== Tc00.1047053506577.120, Delta(24(24(1)))-sterol reductase in Trypanosoma cruzi ==

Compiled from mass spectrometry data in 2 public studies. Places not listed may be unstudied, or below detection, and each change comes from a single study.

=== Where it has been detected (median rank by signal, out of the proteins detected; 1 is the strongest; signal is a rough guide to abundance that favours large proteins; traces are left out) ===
* epimastigotes	no. 570 of 7500 (1 study)
* cultured cells	no. 450 of 1900 (1 study)
* trypomastigotes	no. 710 of 3400 (1 study)
* cultured cells	no. 1100 of 1900 (1 study)

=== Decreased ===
* Trypanosoma cruzi CL Brener parasites | amastigote vs epimastigote stage | 18× (n=8)